TRIM13 (E3 ubiquitin-protein ligase TRIM13), Homo sapiens

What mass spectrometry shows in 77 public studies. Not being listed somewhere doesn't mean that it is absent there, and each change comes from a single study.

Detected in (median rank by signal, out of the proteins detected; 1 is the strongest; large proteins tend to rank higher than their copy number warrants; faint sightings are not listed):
  T-REx-293 cells [rank 1800 of 8900 (1 study)]
  OV81.2 cells [rank 2600 of 7200 (1 study)]
  iPSC-derived neural cells [rank 2800 of 8300 (1 study)]
  2-cell embryo [rank 2700 of 6100 (1 study)]
  THP-1 macrophages [rank 3000 of 6300 (2 studies, 2100 to 3800)]
  THP-1 macrophages (Homo sapiens with Vaccinia virus) [rank 3300 of 7200 (1 study)]
  germinal vesicle oocytes [rank 3100 of 6000 (1 study)]
  OVCAR-3 cells [rank 3400 of 7300 (1 study)]
  blood platelets [rank 2600 of 4100 (1 study)]
  MOLM-13 cells [rank 3100 of 5800 (1 study)]
  Flp-In T-REx 293 cells [rank 3800 of 8300 (1 study)]
  fibroblasts (Homo sapiens with Human betaherpesvirus 5) [rank 3600 of 6900 (1 study)]
  OV231 cells [rank 3700 of 7200 (1 study)]
  D283 Med cells [rank 4300 of 9600 (1 study)]
  iPSC-derived microglia [rank 3600 of 6700 (2 studies, 3300 to 3900)]
  A673 cells [rank 3500 of 6300 (1 study)]
  blastocyst [rank 3400 of 5800 (1 study)]
  SH-SY5Y cells [rank 4500 of 9400 (3 studies, 3800 to 6800)]
  fibroblasts [rank 3900 of 6800 (1 study)]
  embryoid bodies [rank 4700 of 9500 (1 study)]
  mesenchymal stem cells [rank 4000 of 6800 (1 study)]
  iPSC-derived neuronal cells [rank 4300 of 7600 (1 study)]
  embryonic stem cells [rank 4700 of 8900 (3 studies, 4100 to 5000)]
  MCF7 cells [rank 4800 of 8900 (1 study)]
  neural stem cells [rank 4700 of 8400 (2 studies, 4400 to 5000)]
  granulosa cells [rank 3900 of 5700 (1 study)]
  neurons [rank 3900 of 5800 (1 study)]
  HT-29 cells [rank 4200 of 6800 (1 study)]
  induced pluripotent stem cells [rank 4500 of 7200 (2 studies, 4100 to 4900)]
  K029A cells [rank 4300 of 6300 (1 study)]
  iPSC-derived dopaminergic neurons [rank 5200 of 8800 (1 study)]
  iPSC-derived cardiomyocytes [rank 5100 of 8600 (2 studies, 4100 to 6200)]
  RKO cells [rank 4700 of 7000 (1 study)]
  CD4+ T cells [rank 5000 of 7700 (1 study)]
  iPSC-derived macrophages [rank 5400 of 9100 (1 study)]
  prostate cancer cells [rank 5600 of 9600 (1 study)]
  BT-20 cells [rank 5200 of 8100 (1 study)]
  U937 cells [rank 5000 of 7300 (1 study)]
  HAP1 cells [rank 5400 of 8300 (2 studies, 4200 to 6500)]
  cholangiocytes [rank 5100 of 7500 (1 study)]
  HT-1080 cells [rank 5400 of 8200 (1 study)]
  iPSC-derived neurons [rank 5400 of 8200 (2 studies, 5200 to 5600)]
  foreskin fibroblasts [rank 5800 of 8800 (1 study)]
  HEK293 cells [rank 6100 of 9800 (2 studies, 5100 to 7200)]
  Merkel cell carcinoma xenograft tumor (Homo sapiens with Mus musculus) [rank 6500 of 11000 (1 study)]
  LS180 cells [rank 7000 of 11000 (1 study)]
  kidney tubular epithelial cells [rank 6400 of 9200 (1 study)]
  MDA-MB-468 cells [rank 7300 of 11000 (1 study)]
  HCT116 cells [rank 7500 of 11000 (1 study)]

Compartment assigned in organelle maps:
  plasma membrane (UniProt gives endoplasmic reticulum) [NCI-H322 cells, U251 cells]
  endoplasmic reticulum [HEK293 cells, THP-1 cells]
  nuclear outer membrane-endoplasmic reticulum membrane network [HEK293 cells]

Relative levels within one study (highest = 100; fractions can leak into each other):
  MOLM-13 cells 100, HL-60 cells 25, KG-1 cells 22, KG-1a cells 21, down to U-937 cells 5
  TMD5 cells 100, COG-LL-394h cells 91, HPB-ALL cells 85, 697 cells 83, down to KARPAS-45 cells 20
  fractions of neural stem cells: nucleus 100, whole 58, cytosol 33
  fractions of MDA-MB-231 cells: small extracellular vesicles 100, blebbisomes 76, large extracellular vesicles 39, motile vesicles 33

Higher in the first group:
  10-week cortical organoids differentiated from human induced pluripotent stem cells vs human induced pluripotent stem cells (UCLiOO017-A-1 line); cortical organoids (BrainPhys medium) vs undifferentiated iPSCs: 2-fold (n=3)
  cultured human cells; FBL knockdown vs scrambled control, 96 h: 1.4-fold (n=3)
  proliferative early-passage human IMR90 lung fibroblasts; DMAG-17 (3 days) vs untreated: 1.5-fold (n=3)
  human hiPSC-derived Ngn2-induced neurons vs human hiPSCs; Ngn2-induced neurons (18 days) vs hiPSCs: 1.9-fold (n=2)
  H9 human embryonic stem cells differentiating into induced neurons by NGN2 induction; day 8 vs day 0 of neuronal differentiation: 1.5-fold (n=2)
  H9 human embryonic stem cells differentiating into induced neurons by NGN2 induction; day 10 vs day 0 of neuronal differentiation: 1.6-fold (n=2)
  H9 human embryonic stem cells differentiating into induced neurons by NGN2 induction; day 12 vs day 0 of neuronal differentiation: 1.6-fold (n=2)
  human iPSC-derived cells carrying doxycycline-inducible NGN2, cultured feeder-free; day 7 of neuronal induction vs undifferentiated iPSCs: 1.5-fold (n=3)
  human iPSC-derived cells carrying doxycycline-inducible NGN2, cultured feeder-free; day 14 of neuronal induction vs undifferentiated iPSCs: 1.6-fold (n=3)
  human NGN3-inducible iPSC-derived neurons (NGN3m line) differentiated in culture; day 5 vs day 0 of doxycycline-induced NGN3 differentiation: 2.3-fold (n=3)
  human NGN3-inducible iPSC-derived neurons (NGN3m line) differentiated in culture; day 5 vs day 3 of doxycycline-induced NGN3 differentiation: 2.3-fold (n=3)
  human Ff-I01 iPSCs differentiated into hepatocyte-like cells in 2D culture; day 4 of differentiation vs day 0 iPSCs: 1.8-fold (n=2)
  human Ff-I01 iPSCs differentiated into hepatocyte-like cells in 2D culture; day 7 of differentiation vs day 0 iPSCs: 2.6-fold (n=3)
  human Ff-I01 iPSCs differentiated into hepatocyte-like cells in 2D culture; day 9 of differentiation vs day 0 iPSCs: 2.9-fold (n=3)
  human Ff-I01 iPSCs differentiated into hepatocyte-like cells in 2D culture; day 11 of differentiation vs day 0 iPSCs: 3-fold (n=3); this study has 2 more such comparisons
  human LUHMES cells differentiated towards neurons in culture; day 15 of differentiation vs day 0, wild type: 2.4-fold (n=3)
  human SH-SY5Y neuroblastoma cells; heterozygous USP7 knockout vs wild type, differentiated: 1.8-fold (n=3)
  human SK-N-BE2 neuroblastoma cells expressing Cas9; MPP8 knockout vs non-targeting control: quantified only in MPP8 knockout (n=3)

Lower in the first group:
  primary B cells isolated from human peripheral blood and cultured; EBV infection (4 days) vs uninfected: 1.5-fold (n=3)
  cultured human cells; covalent PIN1 inhibitor CL71 vs DMSO: 1.3-fold (n=2)
  human HEK293 wild-type cells; hypoxia (1% O2, 1 week) vs normoxia (21% O2): quantified only in Normoxia (n=3)
  human HEK293T cells; chronic heat stress 39 °C for 4 days vs 37 °C, wild type: 1.8-fold (n=3)
  human HFFF-TERT fibroblasts; vaccinia virus 8 h vs 18 h mock: 1.9-fold (n=3)
  human HFFF-TERT fibroblasts; vaccinia virus 12 h vs 18 h mock: 2-fold (n=3)
  human HFFF-TERT fibroblasts; vaccinia virus 18 h vs 18 h mock: 2.6-fold (n=3)
  human HFFF-TERT fibroblasts; vaccinia virus vs mock, both with AraC for 6 h: 1.8-fold (n=3)
  human MCF7 breast cancer cells; long-term estrogen-deprived (LTED) vs parental, both serum-starved and unstimulated: quantified only in parental 0 min (n=3)
  human MOLM-14 acute myeloid leukemia cells; 100 nM crenolanib vs DMSO control: 1.3-fold (n=3)
  human MOLM-14 acute myeloid leukemia cells; crenolanib plus HPI-1 combination vs DMSO control: 1.3-fold (n=3)
  human ReNcell neural stem cells differentiated into neurons; day 18 vs day 0 of neuronal induction, 3D culture: 1.5-fold (n=2)
  in vitro differentiated human SGBS adipocytes; 10 µM TBBPA vs DMSO (8 days): 1.9-fold (n=4)
  in vitro differentiated human SGBS adipocytes; 10 µM TCBPA vs DMSO (8 days): 1.7-fold (n=4)
  human SKOV3-IP1 ovarian cancer cells; 500 nM decitabine vs untreated: quantified only in control (n=3)
  PMA-differentiated human THP-1 macrophages; MVA infection (12 h) vs mock-infected (12 h): 2.7-fold (n=2)
  PMA-differentiated human THP-1 macrophages; MVA infection with cytosine arabinoside (12 h) vs mock-infected (12 h): 3-fold (n=2)
  PMA-differentiated human THP-1 macrophages; heat-inactivated MVA (12 h) vs mock-infected (12 h): 1.5-fold (n=2)

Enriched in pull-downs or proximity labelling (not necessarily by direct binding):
  streptavidin pull-downs from ER membrane fractions of human HEK293T cells treated with oleic acid; TurboID-TMEM120A vs TurboID-NES: 6.4-fold (n=3)
  BioID proximity-labelled proteins from human T-REx HEK293 cells; NS2A BioID vs negative control: 23-fold (n=3)
  BioID proximity-labelled proteins from human T-REx HEK293 cells; NS2B BioID vs negative control: 9.5-fold (n=4)
  BioID proximity-labelled proteins from human T-REx HEK293 cells; NS4A BioID vs negative control: 18-fold (n=4)
  BioID proximity-labelled proteins from human T-REx HEK293 cells; NS4B BioID vs negative control: 10-fold (n=4)

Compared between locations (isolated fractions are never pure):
  Homo sapiens CD4+ T cells; membrane/organelle fraction vs cytosol, resting cells: 2.3-fold higher (n=3)
  extracellular vesicles from human MDA-MB-231 breast cancer cells; MoVes vs small EVs: 2.9-fold lower (n=3)
  human neural stem cells; nucleus vs whole cell input: 1.7-fold higher (n=4)
  human neural stem cells; nucleus vs cytosol: 3-fold higher (n=4)

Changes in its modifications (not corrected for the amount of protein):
  S275 phosphorylation (O60858): human BL-2 Burkitt lymphoma cells; 30 min anti-IgM stimulation vs unstimulated, both with DMSO solvent: 2.1-fold higher (n=2)
  S275 phosphorylation (O60858): human BT-474 cells; 10% serum (10 min) vs untreated: 4.4-fold higher (n=4)
  S275 phosphorylation (O60858): human DLD-1 cells; 10% serum (10 min) vs untreated: 3.4-fold higher (n=4)